**Tmem86a (Lysoplasmalogenase TMEM86A), Mus musculus [Q9D8N3]**

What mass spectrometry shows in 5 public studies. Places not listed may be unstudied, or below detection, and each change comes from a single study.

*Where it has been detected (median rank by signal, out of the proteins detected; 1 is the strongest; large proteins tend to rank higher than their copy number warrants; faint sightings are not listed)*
- granulosa cells	no. 1700 of 3200 (1 study)
- spinal cord macrophages	no. 4500 of 8400 (1 study)
- microglia	no. 4700 of 8500 (2 studies, 4500 to 5000)
- kidney	no. 7000 of 11000 (1 study)

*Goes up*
- membrane fraction of bone marrow cells from INR leukemic mice co-cultured with bone marrow endothelial cells | Compound 27 Elovl1 inhibitor (7 days) vs vehicle | 2-fold (n=3)